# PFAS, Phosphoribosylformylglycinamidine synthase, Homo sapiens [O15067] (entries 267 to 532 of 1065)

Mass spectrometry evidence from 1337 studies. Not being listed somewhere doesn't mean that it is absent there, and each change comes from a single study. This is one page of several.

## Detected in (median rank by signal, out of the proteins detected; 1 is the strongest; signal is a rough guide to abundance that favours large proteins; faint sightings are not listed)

- H4 cells — no. 860 of 5100 (1 study)
- LS174T cells — no. 820 of 4700 (2 studies, 560 to 1100)
- cholangiocytes — no. 1000 of 7500 (1 study)
- MIA PaCa-2 cells — no. 860 of 5100 (13 studies, middle half 690 to 1000)
- MKN cells — no. 570 of 2200 (1 study)
- dermal lymphatic endothelial cells — no. 820 of 4600 (1 study)
- RPTEC/TERT1 cells — no. 700 of 3300 (2 studies, 640 to 760)
- SW1710 cells — no. 610 of 2500 (1 study)
- intervertebral disc — no. 450 of 1400 (1 study)
- liver sinusoidal endothelial cells — no. 1000 of 6800 (1 study)
- OVCAR-8 cells — no. 950 of 6000 (3 studies, 580 to 950)
- IMR-90 cells — no. 1100 of 7500 (1 study)
- ECRF24 cells — no. 700 of 3300 (1 study)
- placenta barrier model — no. 1000 of 7000 (1 study)
- HFFF-TERT fibroblasts (Homo sapiens with Vaccinia virus) — no. 1000 of 6900 (2 studies)
- Huh7 cells (Homo sapiens with Severe acute respiratory syndrome coronavirus 2) — no. 940 of 5900 (2 studies, 860 to 1000)
- kidney tubular epithelial cells — no. 1200 of 9200 (1 study)
- HepG2 cells — no. 940 of 5800 (21 studies, middle half 650 to 1300)
- LN-229 cells — no. 660 of 2900 (1 study)
- MM6 cells — no. 950 of 5900 (1 study)
- Mono-Mac-6 cells — no. 960 of 6000 (1 study)
- NB4 cells — no. 870 of 4900 (2 studies, 670 to 1100)
- MelJuSo cells — no. 880 of 5000 (2 studies, 740 to 1000)
- SCC13 cells — no. 820 of 4400 (1 study)
- CHLA-266 cells — no. 650 of 2700 (1 study)
- HepAD38 cells — no. 830 of 4400 (1 study)
- bone marrow mesenchymal progenitor cells — no. 730 of 3500 (1 study)
- HaCaT cells (Homo sapiens with Human alphaherpesvirus 1) — no. 950 of 5800 (1 study)
- HFFF-TERT fibroblasts — no. 1000 of 6900 (2 studies, 1000 to 1100)
- cerebral organoids — no. 960 of 5700 (8 studies, middle half 700 to 1100)
- MKL-1 cells (Homo sapiens with Merkel cell polyomavirus) — no. 790 of 3900 (1 study)
- ERα-CALUX cells — no. 870 of 4700 (1 study)
- BE(2)-C cells — no. 940 of 5400 (2 studies, 640 to 1200)
- NCI-H838 cells — no. 710 of 3100 (1 study)
- colorectal cancer organoids — no. 1000 of 6200 (3 studies, 690 to 1400)
- tumor pericytes — no. 950 of 5600 (1 study)
- hCMEC/D3 cells — no. 950 of 5500 (2 studies, 830 to 1100)
- Huh7 cells — no. 1100 of 6900 (13 studies, middle half 620 to 1400)
- SK-MEL-239 cells — no. 870 of 4700 (1 study)
- kidney endothelial cells — no. 1200 of 8500 (1 study)
- stem cell-derived islets — no. 880 of 4700 (1 study)
- MFM223 and MDA-MB-231 cells — no. 1100 of 6900 (1 study)
- lung endothelial cells — no. 1200 of 8500 (1 study)
- SKOV3-IP1 cells — no. 1000 of 6300 (1 study)
- SK-HEP-1 cells — no. 780 of 3600 (1 study)
- blood — no. 400 of 950 (3 studies, 370 to 540)
- pancreatic duct-like organoids — no. 940 of 5200 (2 studies, 720 to 1200)
- cortical organoids — no. 910 of 4900 (4 studies, 750 to 1500)
- AC16 cells — no. 1100 of 6500 (2 studies, 900 to 1200)
- H460 cells — no. 910 of 4800 (2 studies, 900 to 920)
- PC-3 cells — no. 950 of 5200 (9 studies, middle half 920 to 1200)
- LS1034 cells — no. 1200 of 7900 (1 study)
- NCI-H1650 cells — no. 770 of 3300 (1 study)
- GP2d cells — no. 1000 of 6200 (1 study)
- HPDE cells — no. 670 of 2500 (1 study)
- MDA-MB-231 cells — no. 870 of 4300 (38 studies, middle half 690 to 1100)
- SK-N-BE(2)-C cells — no. 910 of 4700 (1 study)
- KMS-34 cells — no. 920 of 4700 (1 study)
- NCI-H929 cells — no. 1200 of 8500 (1 study)
- HT-1080 cells — no. 950 of 5000 (5 studies, 850 to 1900)
- AML blasts — no. 1000 of 5800 (2 studies, 920 to 1100)
- NCM460 cells — no. 500 of 1300 (1 study)
- H1792 cells — no. 730 of 2900 (1 study)
- HaCaT cells — no. 860 of 3900 (7 studies, 450 to 1400)
- SeAx cells — no. 810 of 3500 (1 study)
- HD-MB03 cells — no. 910 of 4300 (2 studies, 760 to 1100)
- Huh7 cells (Homo sapiens with SARS coronavirus) — no. 1100 of 6500 (1 study)
- KM12C cells — no. 1100 of 6800 (1 study)
- fibroblastic foci — no. 720 of 2700 (1 study)
- reticulocytes — no. 470 of 1200 (1 study)
- mobilized peripheral blood CD34+ cells — no. 1300 of 8300 (1 study)
- HMC3 cells — no. 1200 of 8100 (2 studies, 670 to 1800)
- N/TERT keratinocytes — no. 950 of 4700 (1 study)
- H441 cells — no. 1200 of 7700 (2 studies, 1100 to 1300)
- mesenchymal stem cells — no. 1100 of 6300 (3 studies, 640 to 1700)
- C1R cells — no. 670 of 2200 (1 study)
- activated CD4+ T cells — no. 830 of 3400 (1 study)
- MNT-1 cells — no. 1100 of 5800 (2 studies, 540 to 1600)
- DKFZ-BT40 cells — no. 1100 of 5600 (1 study)
- bone marrow plasma cells — no. 1000 of 4900 (2 studies, 720 to 1300)
- AMO-1 cells — no. 900 of 3900 (2 studies, 800 to 1000)
- fibroblasts (Homo sapiens with human cytomegalovirus) — no. 1200 of 6600 (1 study)
- perirhinal cortex — no. 1000 of 4900 (1 study)
- HUVEC — no. 1100 of 6300 (6 studies, 640 to 1300)
- A375R cells — no. 1100 of 5600 (1 study)
- HCT116 cells — no. 1000 of 5100 (34 studies, middle half 680 to 1200)
- Caco-2 cells (Homo sapiens with Severe acute respiratory syndrome coronavirus 2) — no. 1000 of 5100 (4 studies, 830 to 1700)
- kidney tubulointerstitium — no. 1200 of 6800 (1 study)
- lung adenocarcinoma cells — no. 1200 of 7100 (2 studies, 380 to 2100)
- SiHa cells — no. 560 of 1400 (1 study)
- pleura — no. 1100 of 5500 (1 study)
- SK-MEL-28 cells — no. 1200 of 7000 (2 studies, 700 to 1800)
- Hs 766T cells — no. 720 of 2400 (2 studies, 600 to 840)
- DLD-1 cells — no. 960 of 4200 (8 studies, middle half 830 to 1200)
- bronchial epithelial cells — no. 1100 of 5500 (1 study)
- cardiac endothelial cells — no. 1400 of 8400 (1 study)
- bronchial epithelial cells (Homo sapiens with Severe acute respiratory syndrome coronavirus 2) — no. 1100 of 5400 (1 study)
- EGI-1 cells — no. 1100 of 5800 (1 study)
- teratoma — no. 870 of 3400 (1 study)
- 22Rv1 cells — no. 1100 of 5100 (9 studies, middle half 780 to 1100)
- Caki-1 cells — no. 700 of 2200 (3 studies, 440 to 850)
- retinal pigment epithelium — no. 1300 of 7100 (1 study)
- SNU-475 cells — no. 480 of 1000 (1 study)
- HFFF-TERT fibroblasts (Homo sapiens with human cytomegalovirus) — no. 1100 of 5800 (1 study)
- OE33 cells — no. 1000 of 4600 (2 studies, 800 to 1200)
- iPSC-derived midbrain progenitor cells — no. 1200 of 6700 (1 study)
- RPMI-8226 cells — no. 1200 of 6200 (2 studies, 790 to 1600)
- fibroblasts (Homo sapiens with Murine respirovirus) — no. 1300 of 7300 (1 study)
- JHOC-5 cells — no. 1300 of 6900 (2 studies, 1000 to 1500)
- OSU-CLL cells — no. 440 of 840 (1 study)
- HEL cells — no. 1100 of 5500 (1 study)
- NCI-H2030 cells — no. 1100 of 5600 (2 studies, 840 to 1500)
- peripheral blood AML blasts — no. 1100 of 5500 (1 study)
- aortic endothelial cells — no. 1200 of 6100 (2 studies, 1100 to 1300)
- osteoblasts — no. 1300 of 7100 (1 study)
- bronchial epithelial cells (Homo sapiens with Severe acute respiratory syndrome-related coronavirus) — no. 1100 of 5400 (1 study)
- SK-OV-3 cells — no. 1000 of 4400 (4 studies, 980 to 1800)
- DKFZ-BT66 cells — no. 1200 of 5700 (1 study)
- SiHa cells (Homo sapiens with Human papillomavirus type 16) — no. 970 of 3900 (1 study)
- jejunal enteroids — no. 1300 of 6700 (1 study)
- iPSC-derived retinal pigment epithelium — no. 1300 of 7600 (1 study)
- T2 cells — no. 1100 of 4700 (1 study)
- BT12 cells — no. 750 of 2400 (1 study)
- glioblastoma cells — no. 1100 of 5000 (6 studies, 550 to 2600)
- colon organoids — no. 1100 of 5400 (2 studies, 390 to 1900)
- umbilical vein endothelial cells — no. 1000 of 4100 (6 studies, 760 to 1500)
- mesangial cells — no. 1300 of 6800 (1 study)
- Flp-In T-REx 293 cells — no. 1400 of 8300 (1 study)
- urothelial tumor cells — no. 960 of 3700 (1 study)
- CD4+ T cells — no. 1100 of 5200 (4 studies, 640 to 3500)
- liver endothelial cells — no. 1400 of 8400 (1 study)
- naive T cells — no. 1200 of 5400 (1 study)
- cancer-associated fibroblasts — no. 1300 of 6700 (2 studies, 870 to 1700)
- HMy2.C1R cells — no. 1400 of 7700 (1 study)
- monocytes — no. 920 of 3400 (2 studies, 900 to 950)
- peripheral blood mononuclear cells — no. 1200 of 6100 (4 studies, 550 to 2700)
- SW1463 cells — no. 1500 of 8600 (1 study)
- T cells — no. 980 of 3900 (6 studies, 320 to 1700)
- peripheral blood leukemia cells — no. 1200 of 5600 (3 studies, 1100 to 1200)
- SUM159PT cells — no. 1200 of 5600 (5 studies, 800 to 1200)
- Huh7 xenograft tumor (Homo sapiens with Mus musculus) — no. 1100 of 4400 (1 study)
- Huh7 cells (Homo sapiens with Zika virus) — no. 680 of 1800 (1 study)
- cultured adipocytes — no. 1200 of 6000 (1 study)
- blood outgrowth endothelial cells — no. 1500 of 8300 (1 study)
- OVSAHO cells — no. 1100 of 5000 (1 study)
- H1975 cells — no. 890 of 3000 (1 study)
- iPSC-derived neural stem cells (Homo sapiens with Dengue virus) — no. 630 of 1500 (1 study)
- THP-1 macrophages (Homo sapiens with Vaccinia virus) — no. 1400 of 7200 (1 study)
- kidney cortex — no. 980 of 3600 (2 studies, 390 to 1600)
- AsPC-1 cells — no. 1000 of 4000 (3 studies, 450 to 1400)
- midbrain organoids — no. 1100 of 4400 (2 studies, 950 to 1200)
- HBEC3-KT cells — no. 1100 of 4600 (1 study)
- dental pulp stem cells — no. 1100 of 4400 (1 study)
- HFE cells — no. 680 of 1700 (1 study)
- KM12SM cells — no. 1400 of 6700 (1 study)
- kidney organoids — no. 1000 of 3800 (2 studies, 800 to 1300)
- THP-1 cells — no. 1100 of 4400 (17 studies, middle half 810 to 1500)
- SW1990 cells — no. 1400 of 7000 (1 study)
- spleen — no. 960 of 3200 (1 study)
- iPSC-derived neural stem cells (Homo sapiens with Zika virus) — no. 660 of 1500 (1 study)
- foreskin fibroblasts — no. 930 of 3000 (3 studies, 830 to 1000)
- CD4+ CAR-T cells — no. 1200 of 5100 (1 study)
- neuroblastoma cells — no. 1100 of 3800 (1 study)
- Hs 578T cells — no. 1300 of 5600 (2 studies, 650 to 1900)
- prefrontal cortex — no. 1200 of 5100 (2 studies, 580 to 1900)
- enteroids — no. 1400 of 6300 (1 study)
- leukemic stem/progenitor cells — no. 1500 of 7800 (1 study)
- LNCaP cells — no. 1300 of 6000 (7 studies, 790 to 2200)
- NCI-H23 cells — no. 1300 of 5400 (2 studies, 580 to 2000)
- luminal progenitor cells — no. 1300 of 5800 (1 study)
- kidney tubules — no. 1200 of 5000 (1 study)
- VL-17A cells — no. 1400 of 6100 (1 study)
- iPSC-derived microglia — no. 1400 of 6700 (2 studies, 1100 to 1700)
- chronic lymphocytic leukemia cells — no. 1100 of 3800 (3 studies, 680 to 1400)
- induced regulatory T cells — no. 1000 of 3500 (1 study)
- coronary artery endothelial cells — no. 1100 of 3900 (4 studies, 180 to 1400)
- iPSC-derived astrocytes — no. 1400 of 6900 (3 studies, 1200 to 2600)
- low-grade serous ovarian cancer cells — no. 1000 of 3400 (1 study)
- bone marrow leukemic blasts — no. 820 of 2200 (1 study)
- Ishikawa cells — no. 1300 of 5400 (2 studies, 850 to 1700)
- frontal lobe — no. 960 of 3000 (1 study)
- platelets — no. 1000 of 3500 (5 studies, 860 to 2000)
- iPSC-derived cardiomyocytes — no. 1200 of 4600 (8 studies, middle half 740 to 1700)
- Huh7 cells (Homo sapiens with MERS coronavirus) — no. 1500 of 6900 (1 study)
- MCF-7 cells — no. 1200 of 4600 (31 studies, middle half 1000 to 1400)
- patient-derived glioblastoma cells — no. 1100 of 4100 (1 study)
- mammary epithelial and breast cancer cell lines — no. 1200 of 4300 (1 study)
- telencephalic organoids — no. 1400 of 5900 (1 study)
- CD8+ T cells — no. 940 of 2800 (2 studies, 780 to 1100)
- iPSC-derived neural stem cells — no. 700 of 1500 (1 study)
- bone marrow reticulocytes — no. 750 of 1700 (1 study)
- skull bone marrow — no. 1200 of 4300 (1 study)
- Huh7 cells (Homo sapiens with Poliovirus) — no. 760 of 1800 (1 study)
- PeTa cells — no. 1100 of 3700 (1 study)
- bone marrow — no. 1100 of 3800 (2 studies, 610 to 1600)
- pericytes — no. 1500 of 6500 (1 study)
- ovarian tumor — no. 1600 of 7300 (3 studies, 1500 to 1900)
- JSQ-3 cells — no. 1000 of 3300 (1 study)
- KYSE-270 cells — no. 1700 of 8300 (1 study)
- hepatocyte-like cells — no. 1000 of 3300 (1 study)
- pericytes (Homo sapiens with Human immunodeficiency virus 1 with Severe acute respiratory syndrome coronavirus 2) — no. 1500 of 6500 (1 study)
- OMM2.5 cells — no. 1100 of 3400 (1 study)
- synovial fibroblasts — no. 1400 of 6000 (1 study)
- HPAF-II cells — no. 950 of 2700 (3 studies, 860 to 1100)
- intestinal epithelial cell monolayers — no. 1400 of 5500 (1 study)
- bone marrow mesenchymal stromal cells — no. 1400 of 5800 (1 study)
- glioma stem cells — no. 1700 of 8500 (2 studies, 1200 to 2200)
- iPSC-derived cortical neurons — no. 1400 of 5500 (2 studies, 1000 to 1700)
- CA1 region of hippocampus — no. 1400 of 5300 (1 study)
- MCF10A cells — no. 1100 of 3400 (9 studies, middle half 690 to 1300)
- HSMM-C3 cells — no. 1200 of 4100 (1 study)
- umbilical cord blood — no. 880 of 2200 (1 study)
- Hs68 cells — no. 640 of 1200 (1 study)
- astrocytes — no. 1200 of 4000 (3 studies, 520 to 2700)
- pericytes (Homo sapiens with Severe acute respiratory syndrome coronavirus 2) — no. 1500 of 6500 (1 study)
- adrenal gland — no. 1600 of 6900 (2 studies, 900 to 2200)
- breast tumor — no. 1300 of 4700 (4 studies, 1200 to 2100)
- TT cells — no. 1700 of 8100 (1 study)
- SW48 cells — no. 1100 of 3400 (1 study)
- HCC38 cells — no. 590 of 960 (1 study)
- MDA-MB-468 cells — no. 1400 of 5600 (5 studies, 1100 to 1900)
- memory T cells — no. 1400 of 5500 (1 study)
- H226 cells — no. 1100 of 3100 (1 study)
- SCC61 cells — no. 1100 of 3300 (1 study)
- HFFF-TERT fibroblasts (Homo sapiens with Human betaherpesvirus 5) — no. 1600 of 7000 (2 studies, 1200 to 2000)
- HFFF2 cells (Homo sapiens with Human betaherpesvirus 5) — no. 1600 of 6800 (1 study)
- A431/CCKBR cells — no. 1200 of 3500 (1 study)
- skin tumor — no. 1600 of 6500 (1 study)
- tonsil — no. 1400 of 5000 (1 study)
- mammary xenograft tumor (Homo sapiens with Mus musculus) — no. 1800 of 8100 (1 study)
- low-grade serous ovarian carcinoma cell lines — no. 1400 of 5500 (1 study)
- cardiac organoids — no. 1400 of 5200 (2 studies, 730 to 2100)
- THP-1 cells (Homo sapiens with Mycobacterium marinum) — no. 1100 of 3100 (1 study)
- LGG275 astrocytoma cells — no. 1400 of 5300 (1 study)
- B cells — no. 1400 of 4900 (2 studies, 1200 to 1600)
- white matter — no. 1400 of 5200 (2 studies, 1100 to 1800)
- SK-MEL-2 cells — no. 1600 of 6600 (1 study)
- Caco-2 cells — no. 1400 of 4900 (6 studies, 820 to 1700)
- BT40 cells — no. 1400 of 4600 (1 study)
- NUGC cells — no. 950 of 2200 (1 study)
- meninges — no. 1100 of 2800 (2 studies, 1000 to 1100)
- WaGa cells (Homo sapiens with Merkel cell polyomavirus) — no. 1300 of 4200 (1 study)
- trophectoderm stem cells — no. 1100 of 3000 (1 study)
- Panc 10.05 cells — no. 1500 of 5500 (1 study)
- BEAS-2B cells — no. 1500 of 5200 (2 studies, 1200 to 1800)
- thrombus — no. 860 of 1800 (2 studies, 560 to 1200)
- gastric cancer cell lines — no. 1800 of 7500 (1 study)
- NCI-H292 cells — no. 930 of 2000 (1 study)
- MCF7-TR cells — no. 1200 of 3100 (1 study)
- RH36 cells — no. 1300 of 4300 (1 study)
- drain fluid — no. 800 of 1500 (1 study)
- Mast97 cells — no. 1900 of 8700 (1 study)
- K029A cells — no. 1700 of 6600 (1 study)
- intrahepatic cholangiocarcinoma cell lines — no. 1100 of 2700 (1 study)
- aortic smooth muscle cells — no. 1500 of 5300 (1 study)
- PC-3 and PC-3M cells — no. 1100 of 2600 (1 study)
- H292 cells — no. 860 of 1700 (1 study)
- LN-18 cells — no. 1000 of 2300 (1 study)
- colon cancer cells — no. 1600 of 6100 (1 study)
- Huh7 cells (Homo sapiens with Dengue virus) — no. 900 of 1800 (1 study)
- HFFF2 cells — no. 1700 of 6700 (1 study)
- blastocyst — no. 1600 of 5800 (1 study)
- Merkel cell carcinoma xenograft tumor (Homo sapiens with Mus musculus) — no. 2200 of 11000 (1 study)
- H1688 cells — no. 1000 of 2200 (1 study)
- granulosa cells — no. 1400 of 4000 (4 studies, 820 to 2000)
- LPS141 cells — no. 1800 of 6600 (1 study)